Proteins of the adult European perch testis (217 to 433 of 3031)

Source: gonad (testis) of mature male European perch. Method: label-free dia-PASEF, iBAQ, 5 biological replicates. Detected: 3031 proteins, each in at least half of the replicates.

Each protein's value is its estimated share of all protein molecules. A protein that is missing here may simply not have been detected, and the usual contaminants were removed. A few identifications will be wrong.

217. A0A6A5EGH6 (EF-hand domain-containing protein) | 0.057%
218. A0A6A5DSR3 (LRRCT domain-containing protein) | 0.057%
219. A0A6A5ELF2 (Costars family protein ABRACL) | 0.057%
220. A0A6A5EGY5 (Protein CDV3 homolog) | 0.056%, found in 4 of 5
221. A0A6A5E781 (2Fe-2S ferredoxin-type domain-containing protein) | 0.055%
222. A0A6A5F7U8 (Protein disulfide-isomerase) | 0.055%
223. A0A6A5EGQ1 (Protein FAM136A) | 0.054%
224. PFLUV_G00054350 (Uncharacterized protein) | 0.054%
225. A0A6A5EZC3 (Nucleobindin-1) | 0.054%
226. A0A6A5ECH4 (40S ribosomal protein S12) | 0.054%
227. A0A6A5EVS8 (Uncharacterized protein) | 0.054%
228. A0A6A5F5D0 (SOWAHA-C winged helix-turn-helix domain-containing protein) | 0.053%
229. A0A6A5EUC3 (Ribosomal protein L7/L12 C-terminal domain-containing protein) | 0.052%
230. A0A6A5EDV9 (Elongation factor 1-beta) | 0.052%
231. A0A484DCN0 (Activated RNA polymerase II transcriptional coactivator p15) | 0.052%, found in 3 of 5
232. A0A484DC86 (Transitional endoplasmic reticulum ATPase) | 0.052%
233. A0A6A5E8R8 (Adenosine 5'-monophosphoramidase HINT1) | 0.051%
234. A0A6A5FL03 (Tubulin alpha chain) | 0.051%
235. A0A484CAE1 (RRM domain-containing protein) | 0.051%
236. A0A6A5ESN3 (AU RNA binding protein/enoyl-CoA hydratase) | 0.051%
237. PFLUV_G00171530 (Beta-enolase) | 0.051%
238. A0A6A5FSQ8 (NADH dehydrogenase [ubiquinone] iron-sulfur protein 8, mitochondrial) | 0.051%
239. A0A6A5FFK8 (Pyruvate kinase) | 0.051%
240. PFLUV_G00224770 (Prosaposin) | 0.05%
241. A0A6A5FK14 (RanBP2-type domain-containing protein) | 0.049%
242. A0A6A5F4K3 (Axonemal dynein light intermediate polypeptide 1) | 0.049%
243. EPR50_G00041650 (Vesicle-associated membrane protein 3) | 0.049%
244. A0A484CQT5 (Microsomal glutathione S-transferase 3) | 0.049%
245. A0A6A5FLF4 (Enoyl CoA hydratase 1, peroxisomal) | 0.049%
246. A0A6A5EPI0 (Sulfatase N-terminal domain-containing protein) | 0.048%
247. A0A6A5EK76 (NADH dehydrogenase [ubiquinone] iron-sulfur protein 6, mitochondrial) | 0.047%
248. A0A484CN39 (1-alkyl-2-acetylglycerophosphocholine esterase) | 0.047%
249. A0A484C603 (small monomeric GTPase) | 0.047%
250. A0A6A5EJF3 (methylcrotonoyl-CoA carboxylase) | 0.047%
251. A0A6A5F339 (NTF2-related export protein) | 0.047%
252. A0A6A5EWE5 (creatine kinase) | 0.047%
253. PFLUV_G00162550 (BolA-like protein 2) | 0.046%, found in 4 of 5
254. PFLUV_G00111280 (14 kDa phosphohistidine phosphatase) | 0.046%
255. A0A6A5F4Z6 (Nicastrin) | 0.046%
256. A0A6A5FA95 (3-methyl-2-oxobutanoate dehydrogenase (2-methylpropanoyl-transferring)) | 0.046%
257. PFLUV_G00219960 (Uncharacterized protein) | 0.045%
258. tf (Serotransferrin) | 0.044%
259. A0A6A5DWB3 (LIM and SH3 domain protein 1) | 0.044%
260. A0A6A5EL11 (Tubulin alpha chain) | 0.044%, found in 4 of 5
261. A0A6A5EC38 (peptidylprolyl isomerase) | 0.044%
262. A0A6A5EBH6 (Catalase) | 0.044%
263. A0A6A5DVC1 (Uncharacterized protein) | 0.044%
264. A0A6A5FNP3 (Clathrin light chain) | 0.043%
265. A0A6A5FCK6 (ATP synthase subunit alpha) | 0.043%
266. A0A6A5EQZ1 (Prefoldin subunit 3) | 0.043%
267. A0A6A5ELH7 (STI1 domain-containing protein) | 0.043%
268. A0A484C9K7 (Uncharacterized protein) | 0.043%
269. PFLUV_G00006060 (Anaphylatoxin-like domain-containing protein) | 0.042%
270. A0A484CQR4 (Proteasome subunit beta) | 0.042%
271. A0A484D8M8 (Glyceraldehyde-3-phosphate dehydrogenase) | 0.042%
272. A0A484DIL1 (Ras-related protein rab7) | 0.042%
273. A0A6A5DXC0 (Nucleoside diphosphate kinase B) | 0.042%
274. A0A6A5EKQ1 (Dihydrolipoyllysine-residue succinyltransferase component of 2-oxoglutarate dehydrogenase complex, mitochondrial) | 0.041%, found in 4 of 5
275. A0A6A5FKD9 (Small nuclear ribonucleoprotein E) | 0.041%, found in 4 of 5
276. PFLUV_G00174090 (Parvalbumin) | 0.041%
277. A0A6A5EFU1 (lysozyme) | 0.041%
278. A0A6A5DYM8 (Aspartyl aminopeptidase) | 0.04%
279. A0A6A5DNH6 (Lumican) | 0.039%
280. A0A6A5F3F3 (thiopurine S-methyltransferase) | 0.039%
281. A0A484D363 (C2H2-type domain-containing protein) | 0.039%
282. A0A6A5DSG0 (Ubiquitin-like domain-containing protein) | 0.039%
283. A0A6A5EVZ0 (EF-hand domain-containing protein) | 0.039%, found in 4 of 5
284. A0A6A5F0T3 (Uncharacterized protein) | 0.038%
285. EPR50_G00010890 (Malate dehydrogenase) | 0.038%
286. PFLUV_G00206130 (Proteasome subunit beta) | 0.038%
287. A0A6A5E8T3 (Dynein light chain 1, axonemal) | 0.038%
288. A0A6A5DVM0 (Myosin regulatory light chain 2 smooth muscle isoform) | 0.038%
289. PFLUV_G00262990 (Protein phosphatase 1 regulatory subunit) | 0.037%
290. A0A6A5E5B9 (Calponin-homology (CH) domain-containing protein) | 0.037%
291. A0A6A5FSA1 (Protein disulfide-isomerase) | 0.037%
292. A0A6A5ENF8 (IF rod domain-containing protein) | 0.036%
293. A0A6A5F4T2 (BCL2-associated athanogene 6) | 0.036%
294. A0A6A5E2N3 (Cytochrome b5 heme-binding domain-containing protein) | 0.036%
295. A0A6A5EK28 (Ribulose-phosphate 3-epimerase) | 0.036%
296. A0A6A5EP55 (DJ-1/PfpI domain-containing protein) | 0.036%
297. A0A6A5ES58 (Proteasome subunit alpha type) | 0.036%
298. PFLUV_G00124070 (Uncharacterized protein) | 0.036%
299. A0A6A5E3Q3 (Enoyl reductase (ER) domain-containing protein) | 0.036%
300. EPR50_G00119800 (TCTP domain-containing protein) | 0.035%
301. MTAP (S-methyl-5'-thioadenosine phosphorylase) | 0.035%
302. A0A6A5FIE0 (Dynactin subunit 2) | 0.035%
303. A0A6A5FCN2 (EF-hand domain-containing protein) | 0.035%, found in 3 of 5
304. PFLUV_G00028160 (LTD domain-containing protein) | 0.035%
305. EPR50_G00171340 (Complement component C9) | 0.035%
306. A0A6A5FLB1 (RNA helicase) | 0.034%
307. A0A6A5F865 (Calumenin-b) | 0.034%, found in 4 of 5
308. PFLUV_G00266590 (Nudix hydrolase domain-containing protein) | 0.034%
309. A0A6A5F451 (Elongation factor 1-delta) | 0.034%
310. A0A6A5EEF0 (Malate dehydrogenase) | 0.033%
311. A0A6A5FN22 (NSFL1 cofactor p47) | 0.033%
312. A0A6A5DVB8 (PDZ and LIM domain protein 4) | 0.033%
313. A0A6A5F5D2 (Tubulin beta chain) | 0.033%, found in 4 of 5
314. A0A6A5DYS3 (Lysosomal acid phosphatase) | 0.032%
315. PFLUV_G00150150 (Uncharacterized protein) | 0.032%
316. A0A6A5E2L1 (Translation elongation factor IF5A C-terminal domain-containing protein) | 0.032%
317. A0A6A5ESM1 (Copper transport protein ATOX1) | 0.032%
318. A0A6A5EJB4 (Exonuclease domain-containing protein) | 0.032%
319. A0A6A5EMH4 (ATP synthase subunit d, mitochondrial) | 0.032%
320. A0A484DF37 (Ubiquitin-like domain-containing protein) | 0.032%
321. A0A6A5DPS3 (Granulins domain-containing protein) | 0.032%
322. A0A6A5DQD9 (RRM domain-containing protein) | 0.032%, found in 4 of 5
323. A0A6A5E3C2 (protein disulfide-isomerase) | 0.032%
324. A0A6A5F0U3 (RRM domain-containing protein) | 0.031%
325. A0A6A5E119 (NIF3-like protein 1) | 0.031%
326. A0A6A5DTZ2 (NADH dehydrogenase [ubiquinone] 1 alpha subcomplex subunit 8) | 0.031%
327. A0A6A5F898 (Isocitrate dehydrogenase) | 0.031%
328. A0A484D8N3 (Kelch domain-containing protein 8B) | 0.03%
329. PFLUV_G00089970 (Fucolectin tachylectin-4 pentraxin-1 domain-containing protein) | 0.03%
330. A0A6A5FA73 (Apolipoprotein M) | 0.03%
331. EPR50_G00119880 (Pyridoxal kinase) | 0.03%
332. A0A484DNN8 (Large ribosomal subunit protein P2) | 0.03%
333. PFLUV_G00213740 (Uncharacterized protein) | 0.03%
334. A0A6A5EQX4 (UBX domain-containing protein) | 0.03%
335. A0A6A5FD52 (Transketolase) | 0.03%
336. A0A484CX41 (RRM domain-containing protein) | 0.03%
337. EPR50_G00175710 (Thioredoxin-dependent peroxide reductase, mitochondrial) | 0.029%
338. A0A6A5E7G2 (Paralemmin-1) | 0.029%
339. EPR50_G00038230 (Ubiquitin-like domain-containing protein) | 0.029%
340. A0A6A5FSM6 (D-dopachrome decarboxylase) | 0.029%
341. EPR50_G00160230 (2',3'-cyclic-nucleotide 3'-phosphodiesterase) | 0.029%
342. A0A6A5EA89 (Lipocalin/cytosolic fatty-acid binding domain-containing protein) | 0.029%
343. A0A6A5FG51 (EF-hand domain-containing protein) | 0.029%
344. PFLUV_G00098630 (Protein phosphatase 1 regulatory subunit) | 0.029%
345. A0A6A5FI29 (Apolipoprotein A-IV) | 0.029%
346. A0A6A5EPP4 (Pterin-4-alpha-carbinolamine dehydratase) | 0.028%
347. A0A6A5FHP8 (Uncharacterized protein) | 0.028%
348. A0A6A5FJL5 (Cytosol aminopeptidase domain-containing protein) | 0.028%
349. A0A6A5F2H8 (Xylose isomerase) | 0.028%
350. A0A6A5ECW5 (L-lactate dehydrogenase) | 0.028%
351. PFLUV_G00119940 (MICOS complex subunit MIC60) | 0.028%
352. A0A6A5DM06 (Uncharacterized protein) | 0.028%, found in 4 of 5
353. A0A6A5EA18 (P/Homo B domain-containing protein) | 0.027%
354. A0A6A5FRZ4 (Cytosol aminopeptidase) | 0.027%
355. A0A6A5EBW8 (Glycine cleavage system H protein) | 0.027%
356. A0A6A5DRE0 (Cilia- and flagella-associated protein 36) | 0.027%
357. PFLUV_G00212010 (Tpd52 like 1) | 0.027%
358. A0A6A5EZG9 (UMP-CMP kinase) | 0.027%
359. A0A6A5FEC2 (Triosephosphate isomerase) | 0.027%
360. A0A6A5FGG7 (Sulfotransferase) | 0.026%
361. A0A6A5EG58 (ACTC protein) | 0.026%
362. A0A6A5E8V2 (Glucosamine-6-phosphate isomerase) | 0.026%
363. A0A6A5DTM8 (Protein SET) | 0.026%
364. A0A6A5F3F4 (Coronin) | 0.025%, found in 4 of 5
365. A0A6A5EKA8 (Cytochrome b5 heme-binding domain-containing protein) | 0.025%, found in 4 of 5
366. A0A6A5ENW1 (Prefoldin subunit 2) | 0.025%
367. PFLUV_G00032660 (Meiosis-specific nuclear structural protein 1) | 0.025%
368. A0A484CF76 (Ribose-phosphate pyrophosphokinase N-terminal domain-containing protein) | 0.025%
369. PFLUV_G00191890 (Fructose-bisphosphate aldolase) | 0.025%
370. A0A6A5F068 (PITH domain-containing protein) | 0.025%, found in 4 of 5
371. A0A6A5E9D6 (Pyridoxal kinase) | 0.024%, found in 4 of 5
372. PFLUV_G00175940 (Parvalbumin) | 0.024%
373. A0A6A5FHM0 (Cilia- and flagella-associated protein 157) | 0.024%, found in 4 of 5
374. A0A6A5E9E6 (Uncharacterized protein) | 0.024%
375. PFLUV_G00157170 (EF-hand domain-containing protein) | 0.024%
376. A0A484CMM5 (Cilia- and flagella-associated protein 53) | 0.024%
377. A0A6A5FNP8 (Ragulator complex protein LAMTOR1) | 0.024%
378. A0A6A5EZH9 (Medium-chain specific acyl-CoA dehydrogenase, mitochondrial) | 0.024%
379. A0A6A5FMT6 (Proteasome subunit alpha type) | 0.024%
380. PFLUV_G00007650 (t-SNARE coiled-coil homology domain-containing protein) | 0.024%
381. EPR50_G00162750 (Uncharacterized protein) | 0.024%, found in 4 of 5
382. A0A6A5E1V0 (S100/CaBP-9k-type calcium binding subdomain domain-containing protein) | 0.024%, found in 4 of 5
383. A0A484CWW5 (Septin) | 0.023%
384. PFLUV_G00181720 (DUF4795 domain-containing protein) | 0.023%
385. A0A6A5F001 (Palmitoyl-protein thioesterase 1) | 0.023%, found in 4 of 5
386. PFLUV_G00068380 (Cilia- and flagella-associated protein 77) | 0.023%
387. EPR50_G00104460 (GOLD domain-containing protein) | 0.023%
388. A0A6A5DVH5 (Cystatin domain-containing protein) | 0.023%
389. A0A6A5FIM8 (SAP domain-containing protein) | 0.023%
390. A0A484DJ06 (Uncharacterized protein) | 0.023%
391. A0A6A5E741 (cAMP-dependent protein kinase type I-alpha regulatory subunit) | 0.023%
392. A0A6A5F8Q2 (Pyruvate kinase) | 0.022%
393. A0A6A5FSD7 (Mitochondrial import inner membrane translocase subunit) | 0.022%, found in 3 of 5
394. A0A6A5ECT3 (Dynein light chain Tctex-type 1) | 0.022%
395. A0A6A5EXB7 (EF-hand domain-containing family member C2) | 0.022%
396. A0A6A5FQT0 (Dehydrogenase/reductase SDR family member 6) | 0.022%
397. A0A484CZI8 (Hyaluronan/mRNA-binding protein domain-containing protein) | 0.022%
398. A0A6A5FA03 (Radial spoke head component 4A) | 0.022%
399. A0A484D6K1 (Protein Flattop) | 0.022%, found in 4 of 5
400. A0A6A5EDS0 (Uncharacterized protein) | 0.022%
401. A0A6A5FFZ5 (RIB43A-like with coiled-coils protein 2) | 0.022%, found in 4 of 5
402. A0A6A5EY51 (Nucleosome assembly protein 1-like 4a) | 0.022%
403. A0A6A5EZG8 (Ras-related protein Rab-1A) | 0.022%
404. A0A6A5FEP8 (Apolipoprotein Eb) | 0.022%
405. A0A6A5E0I9 (Cytochrome c oxidase polypeptide Vb) | 0.021%, found in 3 of 5
406. A0A6A5EMQ3 (UBZ1-type domain-containing protein) | 0.021%
407. A0A6A5DRL8 (Carbonyl reductase 1) | 0.021%
408. A0A6A5E6X5 (14-3-3 domain-containing protein) | 0.021%
409. A0A484CCW0 (FERM domain-containing protein) | 0.021%
410. A0A6A5FS16 (Ubiquitin carboxyl-terminal hydrolase) | 0.021%
411. A0A6A5ED57 (Protein C10) | 0.02%
412. PFLUV_G00277460 (Prothrombin) | 0.02%
413. A0A484D8I1 (Cell division control protein 42 homolog) | 0.02%
414. A0A6A5FML8 (Thioredoxin domain-containing protein 17) | 0.02%
415. A0A6A5FHZ4 (Charged multivesicular body protein 4b) | 0.019%
416. A0A484CNJ5 (Acidic leucine-rich nuclear phosphoprotein 32 family member) | 0.019%
417. A0A6A5DY38 (Septin-type G domain-containing protein) | 0.019%
418. PFLUV_G00195300 (peptidyl-tRNA hydrolase) | 0.019%
419. A0A6A5FR70 (Sialate O-acetylesterase domain-containing protein) | 0.019%
420. A0A6A5F7H2 (Pentraxin family member) | 0.019%
421. PFLUV_G00222570 (Catechol-O-methyltransferase domain containing 1) | 0.019%
422. A0A6A5E9M4 (AAA+ ATPase domain-containing protein) | 0.019%
423. A0A6A5EET5 (Uncharacterized protein) | 0.019%
424. A0A484CQK2 (ATP-dependent Clp protease proteolytic subunit) | 0.018%, found in 4 of 5
425. A0A6A5F8Q6 (Uncharacterized protein) | 0.018%
426. PFLUV_G00141440 (UBX domain-containing protein 4) | 0.018%
427. A0A6A5ES98 (Complement component 1 Q subcomponent-binding protein, mitochondrial) | 0.018%
428. A0A6A5EAA7 (NADH dehydrogenase [ubiquinone] 1 beta subcomplex subunit 4) | 0.018%
429. A0A6A5F0J0 (Complexin-1) | 0.018%, found in 3 of 5
430. PFLUV_G00117360 (PLD phosphodiesterase domain-containing protein) | 0.018%
431. A0A484CME9 (Ubiquitin-like domain-containing protein) | 0.018%
432. A0A484DKU2 (SAP domain-containing protein) | 0.018%
433. A0A6A5EKE9 (peptidylprolyl isomerase) | 0.018%, found in 4 of 5